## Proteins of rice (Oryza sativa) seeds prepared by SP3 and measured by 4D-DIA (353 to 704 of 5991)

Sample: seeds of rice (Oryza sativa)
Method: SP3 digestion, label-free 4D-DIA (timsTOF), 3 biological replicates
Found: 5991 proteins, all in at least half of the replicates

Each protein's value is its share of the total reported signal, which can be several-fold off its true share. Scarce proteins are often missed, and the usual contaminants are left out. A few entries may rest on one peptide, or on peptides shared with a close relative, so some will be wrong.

Os05g0208000 (2-oxoglutarate/malate translocator): 440 ppm; P0644B06.3-1 (Calmodulin-binding protein-like): 440 ppm; Os06g0221200 (Annexin): 440 ppm; PPDK2 (Pyruvate, phosphate dikinase 2): 440 ppm; OJ1714_H10.115 (Os07g0159800 protein): 440 ppm; Os05g0477300 (40S ribosomal protein S26): 440 ppm; SUS3 (Sucrose synthase 3): 430 ppm; GRXC6 (Glutaredoxin-C6): 430 ppm; Os02g0102900 (Os02g0102900 protein): 430 ppm; Os12g0548300 (Nucleoside diphosphate kinase): 430 ppm; P0048D08.132 (Os07g0516200 protein): 420 ppm; FRK1 (Fructokinase-1): 420 ppm; Os01g0238600 (Os01g0238600 protein): 420 ppm; OsJ_28542 (Acetyl-CoA C-acyltransferase): 420 ppm; Os08g0327400 (Enoyl-[acyl-carrier-protein] reductase [NADH] 1, chloroplastic): 420 ppm; Os05g0595400 (Nucleoside diphosphate kinase): 420 ppm; LOC_Os10g35010 (Chloroplast inner envelope protein, putative, expressed): 420 ppm; OsJ_15338 (MI domain-containing protein): 410 ppm; FAH (Fumarylacetoacetase): 410 ppm; CATC (Catalase isozyme C): 410 ppm; Os04g0117800 (Os04g0117800 protein): 410 ppm; Os01g0180800 (Heat shock protein): 410 ppm; Os03g0130300 (Genomic DNA, chromosome 3, clone:P0043E01): 400 ppm; Os08g0502400 (Os08g0502400 protein): 400 ppm; Os03g0610650 (Serpin-ZXA): 400 ppm; Os01g0611000 (Os01g0611000 protein): 400 ppm; OsJ_14590 (Uncharacterized protein): 400 ppm.
OJ1134F05.4 (Phosphoserine aminotransferase): 400 ppm; OsJ_10480 (Uncharacterized protein): 390 ppm; OJ1191_A10.119 (peptidylprolyl isomerase): 390 ppm; SODCP (Superoxide dismutase [Cu-Zn], chloroplastic): 390 ppm; Os06g0503400 (Reticulon-like protein): 390 ppm; Os08g0440100 (Os08g0440100 protein): 390 ppm; Os05g0453700 (Os05g0453700 protein): 390 ppm; Os10g0569200 (Eukaryotic translation initiation factor 3 subunit B): 390 ppm; MDAR4 (Monodehydroascorbate reductase 4, cytosolic): 390 ppm; B1215B07.34 (Adenosine kinase): 380 ppm; TUBA1 (Tubulin alpha-1 chain): 380 ppm; RAB16C (Dehydrin Rab16C): 380 ppm; Os02g0761900 (4-hydroxy-4-methyl-2-oxoglutarate aldolase): 380 ppm; Os06g0196600 (3-oxoacyl-[acyl-carrier-protein] synthase): 380 ppm; Os04g0270100 (Os04g0270100 protein): 380 ppm; Os02g0586400 (GTP-binding protein yptm3): 380 ppm; AT9 (Acyl transferase 9): 380 ppm; Os01g0372700 (asparagine--tRNA ligase): 370 ppm; Os03g0276500 (Os03g0276500 protein): 370 ppm; Os02g0218200 (Aminopeptidase M1-A): 370 ppm; Os02g0644100 (Os02g0644100 protein): 370 ppm; Os04g0508200 (Isocitrate dehydrogenase): 370 ppm; Os01g0749000 (Lipoprotein-like): 370 ppm; Os12g0151000 (Purple acid phosphatase): 370 ppm; VDAC3 (Mitochondrial outer membrane protein porin 3): 370 ppm; GluB-5 (Glutelin): 370 ppm; OsJ_22145 (isoleucine--tRNA ligase): 370 ppm.
OsJ_24930 (eRF1 domain-containing protein): 370 ppm; Os02g0815500 (Alcohol dehydrogenase class-3): 370 ppm; Os10g0320400 (ATP synthase subunit gamma, mitochondrial): 360 ppm; Os05g0147400 (T-complex protein 1 subunit zeta): 360 ppm; Os09g0249700 (Os09g0249700 protein): 360 ppm; PBD1 (Proteasome subunit beta type-2): 360 ppm; Os06g0133800 (transketolase): 360 ppm; P0524G08.116 (10 kDa chaperonin): 360 ppm; Os09g0509200 (Pyruvate dehydrogenase E1 component subunit beta-2, mitochondrial): 360 ppm; Os06g0319700 (Os06g0319700 protein): 360 ppm; Os06g0701400 (Large ribosomal subunit protein P3): 360 ppm; PBF1 (Proteasome subunit beta type-1): 360 ppm; OJ1562_B11.122 (Karyopherin-beta 3 variant): 360 ppm; orfB (H(+)-transporting two-sector ATPase): 350 ppm; Os10g0182000 (Alanine--tRNA ligase): 350 ppm; MFT1 (Protein MOTHER of FT and TFL1 homolog 1): 350 ppm; Os05g0429400 (Cellular retinaldehyde-binding/triple function): 350 ppm; OSJNBa0032G11.5 (Late embryogenesis abundant protein): 350 ppm; OsJ_12564 (Cysteine synthase): 350 ppm; Os05g0555800 (Os05g0555800 protein): 350 ppm; Os03g0300400 (Os03g0300400 protein): 350 ppm; OJ1003_F05.23 (ADP,ATP carrier protein): 350 ppm; Os10g0493600 (Alpha-galactosidase): 350 ppm; PRXIIE-1 (Peroxiredoxin-2E-1, chloroplastic): 350 ppm; Os05g0256000 (Eukaryotic translation initiation factor 3 subunit I): 340 ppm; OsJ_24895 (Major facilitator superfamily (MFS) profile domain-containing protein): 340 ppm; Os03g0227000 (Coatomer subunit gamma-1): 340 ppm.
Os01g0926300 (Os01g0926300 protein): 340 ppm; Os05g0227700 (Eukaryotic translation initiation factor 3 subunit L): 340 ppm; OsJ_13042 (S5 DRBM domain-containing protein): 340 ppm; ADF4 (Actin-depolymerizing factor 4): 340 ppm; RPS7 (Small ribosomal subunit protein eS7): 340 ppm; Os09g0465600 (Glucose-6-phosphate isomerase): 340 ppm; LTP-2 (Non-specific lipid-transfer protein 2): 340 ppm; Os09g0503400 (leucine--tRNA ligase): 340 ppm; OJ1113_E01.105-1 (Early nodulin 8): 340 ppm; GDH2 (Glutamate dehydrogenase 2, mitochondrial): 340 ppm; Os01g0736900 (Reticulon-like protein): 340 ppm; Os12g0632700 (Malate dehydrogenase, glyoxysomal): 340 ppm; MS (Malate synthase): 340 ppm; H3 (Histone H3.3): 330 ppm; Os03g0606200 (Os03g0606200 protein): 330 ppm; Os01g0849600 (Early nodulin ENOD18): 330 ppm; Os01g0179700 (Os01g0179700 protein): 330 ppm; PDC1 (Pyruvate decarboxylase 1): 330 ppm; Os02g0257200 (Os02g0257200 protein): 330 ppm; Os06g0508700 (Probable methionine--tRNA ligase): 330 ppm; OsJ_12822 (Reticulon-like protein): 330 ppm; Os08g0549300 (Acyl carrier protein): 330 ppm; OsJ_23584 (TRASH domain-containing protein): 330 ppm; Os08g0550100 (21D7): 330 ppm; Os04g0390000 (2-oxoglutarate dehydrogenase, mitochondrial): 330 ppm; Os08g0120500 (MA3 domain-containing protein): 330 ppm; Os09g0115400 (Polyadenylate-binding protein): 330 ppm.
PORA (Protochlorophyllide reductase A, chloroplastic): 330 ppm; Os02g0171100 (Glyceraldehyde-3-phosphate dehydrogenase): 320 ppm; Os02g0634900 (Proteasome subunit alpha type): 320 ppm; Os04g0394200 (dihydrolipoyllysine-residue succinyltransferase): 320 ppm; Os02g0732200 (RING-type E3 ubiquitin transferase): 320 ppm; HSP81-1 (Heat shock protein 81-1): 320 ppm; Os01g0815800 (60S ribosomal protein L24): 320 ppm; Os04g0446300 (Signal peptidase complex subunit 2): 320 ppm; Os11g0106400 (E1 ubiquitin-activating enzyme): 320 ppm; PDIL2-1 (Protein disulfide isomerase-like 2-1): 320 ppm; CATB (Catalase isozyme B): 320 ppm; OsJ_11537 (Ribosomal protein L19): 320 ppm; Os12g0607100 (protein-synthesizing GTPase): 320 ppm; Os11g0525600 (Alpha-mannosidase): 320 ppm; OsJ_02079 (Dienelactone hydrolase domain-containing protein): 310 ppm; RPS20 (Small ribosomal subunit protein uS10): 310 ppm; PAG1 (Proteasome subunit alpha type-3): 310 ppm; OJ1457_D07.114 (GTP-binding protein Rab6): 310 ppm; RIC2 (Ras-related protein RIC2): 310 ppm; OsJ_14640 (glycine--tRNA ligase): 310 ppm; Os05g0584200 (Late embryogenesis abundant protein): 310 ppm; Os05g0496200 (Phosphoglycerate kinase): 310 ppm; Os04g0677500 (Pyruvate kinase): 310 ppm; RPN2 (Dolichyl-diphosphooligosaccharide--protein glycosyltransferase subunit 2): 310 ppm; Os08g0327700 (Os08g0327700 protein): 310 ppm; Os12g0116000 (Os12g0116000 protein): 310 ppm; OSJNBa0032G11.2 (Os03g0842900 protein): 310 ppm.
PAD1 (Proteasome subunit alpha type-7-B): 310 ppm; P0437H03.132 (Citrate synthase): 310 ppm; Os05g0103200 (Peptidyl-prolyl cis-trans isomerase): 310 ppm; Os01g0938900 (Nascent polypeptide associated complex alpha chain): 310 ppm; ME6 (NADP-dependent malic enzyme, chloroplastic): 300 ppm; Q508U7 (Starch synthase): 300 ppm; OST48 (Dolichyl-diphosphooligosaccharide--protein glycosyltransferase 48 kDa subunit): 300 ppm; OsJ_03305 (Malic enzyme): 300 ppm; Os12g0540900 (tryptophan--tRNA ligase): 300 ppm; OsJ_10816 (Desiccation-related protein PCC13-62): 300 ppm; Os02g0817700 (acetyl-CoA C-acyltransferase): 300 ppm; Os05g0468800 (Os05g0468800 protein): 300 ppm; RPL9 (Large ribosomal subunit protein uL6): 300 ppm; OSJNBa0094F01.24 (60S ribosomal protein L1): 300 ppm; GF14A (14-3-3-like protein GF14-A): 300 ppm; OsJ_26502 (W2 domain-containing protein): 300 ppm; OsJ_20167 (Proteasome subunit beta): 300 ppm; OJ1679_B08.8-1 (aspartate--tRNA ligase): 300 ppm; Os02g0621700 (Succinate--CoA ligase [ADP-forming] subunit beta, mitochondrial): 300 ppm; Os08g0398700 (Aminopeptidase M1-B): 300 ppm; Os03g0711400 (Coatomer subunit alpha-1): 300 ppm; P0710F09.103 (Acetyltransferase component of pyruvate dehydrogenase complex): 300 ppm; OSJNBb0058B20.18 (Cell elongation protein DIMINUTO (Cell elongation protein Dwarf1)): 300 ppm; OsJ_27954 (Uncharacterized protein): 290 ppm; Os03g0338000 (Os03g0338000 protein): 290 ppm; Os02g0332200 (T-complex protein 1 subunit delta): 290 ppm; OsJ_19186 (Proline iminopeptidase): 290 ppm.
OsJ_08754 (H(+)-exporting diphosphatase): 290 ppm; Os03g0747400 (Os03g0747400 protein): 290 ppm; Os12g0150100 (Os12g0150100 protein): 290 ppm; SDH1 (Succinate dehydrogenase [ubiquinone] flavoprotein subunit, mitochondrial): 290 ppm; B1NEV9 (Putative embryo specific protein): 290 ppm; Os08g0104400 (Os08g0104400 protein): 290 ppm; PL10B (DEAD-box ATP-dependent RNA helicase 52B): 290 ppm; Os03g0851300 (Os03g0851300 protein): 290 ppm; OsJ_09367 (cysteine--tRNA ligase): 290 ppm; NAP1;1 (Nucleosome assembly protein 1;1): 290 ppm; Os02g0794700 (Leucine aminopeptidase 2, chloroplastic): 290 ppm; Os04g0504600 (Os04g0504600 protein): 290 ppm; NTF2 (Nuclear transport factor 2): 290 ppm; Os01g0937100 (Os01g0937100 protein): 290 ppm; Os01g0267200 (Os01g0267200 protein): 290 ppm; Os02g0736400 (dihydropyrimidine dehydrogenase (NADP(+))): 290 ppm; OSJNBa0082M15.6 (Os10g0548100 protein): 280 ppm; Os11g0707800 (Os11g0707800 protein): 280 ppm; Os03g0219300 (Tubulin alpha chain): 280 ppm; Os02g0797500 (Aspartate aminotransferase): 280 ppm; OJ1754_E06.16 (Ethylene-responsive small GTP-binding protein): 280 ppm; LYSA (Probable diaminopimelate decarboxylase, chloroplastic): 280 ppm; Os02g0167700 (Os02g0167700 protein): 280 ppm; ROMT-17 (Tricin synthase 2): 280 ppm; Os05g0103100 (Os05g0103100 protein): 280 ppm; OJ1567_G09.119 (60S ribosomal protein): 280 ppm; Os02g0131300 (ATP synthase): 280 ppm.
OsJ_22525 (26S proteasome non-ATPase regulatory subunit 2 homolog): 280 ppm; OsJ_30091 (Probable 6-phosphogluconolactonase): 280 ppm; Os05g0317200 (4-coumarate--CoA ligase): 280 ppm; Os02g0655300 (3-isopropylmalate dehydratase, small subunit-like): 280 ppm; RHD3 (Protein ROOT HAIR DEFECTIVE 3): 280 ppm; OAT (Ornithine aminotransferase, mitochondrial): 270 ppm; Os01g0191500 (Mitochondrial processing peptidase): 270 ppm; Os03g0858100 (Chromosome region maintenance protein): 270 ppm; OsJ_08078 (ornithine carbamoyltransferase): 270 ppm; Os01g0502700 (Probable histone H2A.5): 270 ppm; Os01g0654500 (Isocitrate dehydrogenase): 270 ppm; Os12g0569100 (Os12g0569100 protein): 270 ppm; Os07g0246300 (Os07g0246300 protein): 270 ppm; Os05g0516600 (GTP-binding protein Rab7a): 270 ppm; Os06g0139900 (Proteasome subunit beta): 270 ppm; RINO1 (Inositol-3-phosphate synthase 1): 270 ppm; Os06g0273800 (Signal peptidase complex catalytic subunit SEC11): 270 ppm; Os05g0157200 (Os05g0157200 protein): 270 ppm; Os02g0690800 (Os02g0690800 protein): 260 ppm; Os12g0145100 (Os12g0145100 protein): 260 ppm; Os03g0141000 (Os03g0141000 protein): 260 ppm; P0594D10.135 (40S ribosomal protein S6): 260 ppm; Os08g0109300 (Probable adenylate kinase 2, chloroplastic): 260 ppm; Os08g0106501 (Os08g0106501 protein): 260 ppm; Os03g0749500 (beta-glucosidase): 260 ppm; Os12g0104800/Os11g0104900 (Clathrin heavy chain 2): 260 ppm; P0474G09.113 (Eukaryotic translation initiation factor 3 subunit C): 260 ppm.
Os05g0584600 (Os05g0584600 protein): 260 ppm; Os12g0515400 (Os12g0515400 protein): 260 ppm; Os06g0662000 (V-type proton ATPase catalytic subunit A): 260 ppm; Os03g0198400 (serine--tRNA ligase): 260 ppm; Os08g0538000 (glycine--tRNA ligase): 260 ppm; DHAR2 (Probable glutathione S-transferase DHAR2, chloroplastic): 260 ppm; Os04g0444600 (OSJNBa0027P08.4 protein): 260 ppm; FACE1 (CAAX prenyl protease 1 homolog): 260 ppm; Os03g0109600 (Nascent polypeptide-associated complex subunit beta): 250 ppm; Os06g0506600 (Os06g0506600 protein): 250 ppm; Os02g0600100 (26S proteasome non-ATPase regulatory subunit 6 (26S proteasome regulatory particle non-ATPase subunit 7) (OsRPN7)): 250 ppm; RPN10 (26S proteasome non-ATPase regulatory subunit 4 homolog): 250 ppm; RPL39B/RPL39C/RPL39A (Large ribosomal subunit protein eL39y): 250 ppm; Os05g0100800 (Os05g0100800 protein): 250 ppm; Os05g0558900 (phenylalanine--tRNA ligase): 250 ppm; Os05g0474600 (Aldose reductase): 250 ppm; Os05g0295800 (Lactoylglutathione lyase): 250 ppm; Os11g0546000 (Os11g0546000 protein): 250 ppm; RPL18A (Large ribosomal subunit protein eL20): 250 ppm; Os08g0225000 (3-hydroxyacyl-[acyl-carrier-protein] dehydratase): 250 ppm; Os05g0187000 (Proteasome subunit beta): 250 ppm; OsJ_30764 (Aldose 1-epimerase): 250 ppm; Os08g0559600 (dihydroxy-acid dehydratase): 250 ppm; P0592C06.119 (Hageman factor inhibitor): 250 ppm; OsJ_26310 (Aconitate hydratase): 250 ppm; Os11g0455800 (Serine hydroxymethyltransferase): 250 ppm; IPK2 (Inositol polyphosphate multikinase IPK2): 250 ppm.
Os09g0293400 (E2 ubiquitin-conjugating enzyme): 250 ppm; P0505D12.9-1 (Uricase): 250 ppm; OsJ_12383 (TOG domain-containing protein): 250 ppm; Os12g0538900 (Os12g0538900 protein): 250 ppm; Os12g0578200 (chorismate mutase): 250 ppm; Os02g0739600 (Pyruvate dehydrogenase E1 component subunit alpha-1, mitochondrial): 250 ppm; Os12g0626500 (Os12g0626500 protein): 250 ppm; P0410E11.122 (Pyrophosphate--fructose 6-phosphate 1-phosphotransferase subunit alpha): 240 ppm; Os01g0173100 (Os01g0173100 protein): 240 ppm; Os11g0620300 (Os11g0620300 protein): 240 ppm; OsJ_07472 (ACT domain-containing protein): 240 ppm; OSJNBb0036B04.20 (Exocyst subunit Exo70 family protein): 240 ppm; Os02g0816800 (Os02g0816800 protein): 240 ppm; Os06g0538000 (T-complex protein 1 subunit gamma): 240 ppm; HXK6 (Hexokinase-6): 240 ppm; CARB (Carbamoyl phosphate synthase arginine-specific large chain, chloroplastic): 240 ppm; P0708G02.9 (Importin-alpha re-exporter): 240 ppm; P0684C01.5-1 (Eukaryotic translation initiation factor 3 subunit A): 240 ppm; Os08g0152800 (Os08g0152800 protein): 240 ppm; Os02g0185300 (Cytochrome P450): 240 ppm; G6PGH1 (6-phosphogluconate dehydrogenase, decarboxylating 1): 240 ppm; Os10g0369000 (glutamate--tRNA ligase): 240 ppm; RBBI3.3 (Bowman-Birk type bran trypsin inhibitor): 240 ppm; ACT7 (Actin-7): 240 ppm; OsJ_12660 (Translation elongation factor IF5A C-terminal domain-containing protein): 240 ppm; OsJ_10376 (Calcium ATPase): 240 ppm; Os04g0103200 (Eukaryotic translation initiation factor 3 subunit M): 240 ppm.
Os05g0104800 (Eukaryotic translation initiation factor 3 subunit F): 240 ppm; Os12g0608600 (Sulfurtransferase): 240 ppm; OEP24 (Outer envelope pore protein 24, chloroplastic): 240 ppm; ACLB-1 (ATP-citrate synthase beta chain protein 1): 230 ppm; OsJ_12539 (GOLD domain-containing protein): 230 ppm; Os03g0222600 (Os03g0222600 protein): 230 ppm; OJ1559_F09.109 (Small ribosomal subunit protein uS8c): 230 ppm; Os01g0231700 (Acidic ribosomal protein P3a): 230 ppm; Os05g0574400 (Malate dehydrogenase): 230 ppm; Os03g0851100 (Elongation factor Tu): 230 ppm; EXPA2 (Expansin-A2): 230 ppm; OsJ_26917 (Eukaryotic translation initiation factor 3 subunit D): 230 ppm; P0046D03.138 (Prohibitin): 230 ppm; Os06g0157000 (Os06g0157000 protein): 230 ppm; OJ1705_E12.26 (Citrate synthase): 230 ppm; P0625E02.119 (Xylose isomerase): 230 ppm; P0104B02.16-2 (Glutamate decarboxylase): 230 ppm; LPA1/Os09g0572200 (P-loop NTPase domain-containing protein LPA1): 230 ppm; HSP18.0 (18.0 kDa class II heat shock protein): 230 ppm; Os05g0549700 (threonine synthase): 230 ppm; ASA1 (Anthranilate synthase alpha subunit 1, chloroplastic): 230 ppm; Os03g0333300 (Os03g0333300 protein): 230 ppm; CHI (Chalcone--flavanone isomerase): 230 ppm; Os12g0530000 (Probable histone H2AXb): 230 ppm; Os03g0617900 (Probable N-acetyl-gamma-glutamyl-phosphate reductase, chloroplastic): 230 ppm; Os07g0577700 (Succinate--CoA ligase [ADP-forming] subunit alpha, mitochondrial): 230 ppm; Os04g0671700 (Os04g0671700 protein): 230 ppm.
OJ1126_D09.31-1 (Elongation factor Tu): 230 ppm; Os05g0329200 (Os05g0329200 protein): 230 ppm; UGE-1 (UDP-glucose 4-epimerase 1): 220 ppm; OsJ_22426 (T-complex protein 1 subunit eta): 220 ppm; LOC_Os11g05410 (Purple acid phosphatase): 220 ppm; Os05g0297900 (Signal peptidase complex catalytic subunit SEC11): 220 ppm; Os01g0566900 (Os01g0566900 protein): 220 ppm; P5CS1 (Delta-1-pyrroline-5-carboxylate synthase 1): 220 ppm; OSJNBa0094F01.1 (Ribosomal protein S15): 220 ppm; OSJNBa0009K15.7 (OSJNBa0009K15.7 protein): 220 ppm; TATB (Sec-independent protein translocase protein TATB, chloroplastic): 220 ppm; G6PGH2 (6-phosphogluconate dehydrogenase, decarboxylating 2, chloroplastic): 220 ppm; RAB21 (Water stress-inducible protein Rab21): 220 ppm; Os04g0687100 (inorganic diphosphatase): 220 ppm; Os01g0681900 (Glutamate synthase 1 [NADH], chloroplastic): 220 ppm; Os03g0586800 (Lysine--tRNA ligase): 220 ppm; Os04g0551800 (T-complex protein 1 subunit alpha): 220 ppm; OsJ_06602 (Cupin type-1 domain-containing protein): 220 ppm; OJ1226_A12.17 (ATP synthase delta chain): 220 ppm; Os10g0457600 (acetyl-CoA C-acyltransferase): 220 ppm; OsJ_08102 (histidinol-phosphate transaminase): 220 ppm; OsJ_21740 (Vacuolar proton pump subunit B): 220 ppm; Os01g0260700 (Os01g0260700 protein): 220 ppm; Os01g0693800 (threonine synthase): 220 ppm; AGPsma (Glucose-1-phosphate adenylyltransferase): 220 ppm; Os03g0278000 (UDP-glucuronate decarboxylase): 220 ppm; Os05g0557200 (Os05g0557200 protein): 220 ppm.
P0006C08.29-1 (Reticulon-like protein): 220 ppm; ALS1 (Acetolactate synthase 1, chloroplastic): 220 ppm; Os06g0214300 (tuliposide A-converting enzyme): 220 ppm; WAXY (Granule-bound starch synthase 1, chloroplastic/amyloplastic): 220 ppm; OJ1020_C02.12 (Glycine-rich protein 2): 220 ppm; CLPC1 (Chaperone protein ClpC1, chloroplastic): 220 ppm; APX4 (Probable L-ascorbate peroxidase 4, peroxisomal): 220 ppm; Os03g0332400 (hydroxyacylglutathione hydrolase): 220 ppm; Os03g0803000 (Os03g0803000 protein): 220 ppm; Os09g0378300 (leucine--tRNA ligase): 220 ppm; Os01g0695100 (phosphoethanolamine N-methyltransferase): 220 ppm; XTH8 (Xyloglucan endotransglycosylase/hydrolase protein 8): 220 ppm; Os03g0713400 (Os03g0713400 protein): 210 ppm; OsJ_29909 (Uncharacterized protein): 210 ppm; OsJ_19499 (CCT-beta): 210 ppm; OsJ_30293 (Signal peptidase complex subunit 3): 210 ppm; OsJ_17070 (Phosphoglycerate mutase-like protein AT74H): 210 ppm; AIP1/AIP2 (DEAD-box ATP-dependent RNA helicase 56): 210 ppm; P0510F03.13-1 (glutamine--tRNA ligase): 210 ppm; Os06g0167600 (Proteasome subunit alpha type-4-2): 210 ppm; OsJ_06081 (Uncharacterized protein): 210 ppm; Os12g0257600 (Laccase): 210 ppm; Os10g0564300 (60S ribosomal protein L27): 210 ppm; Os03g0737000 (Os03g0737000 protein): 210 ppm; Os02g0664000 (Glutathione peroxidase): 210 ppm; P0492G09.27-1 (Os01g0935700 protein): 210 ppm; Os01g0550100 (Ubiquitin carboxyl-terminal hydrolase): 210 ppm.
CLPB2 (Chaperone protein ClpB2, chloroplastic): 210 ppm.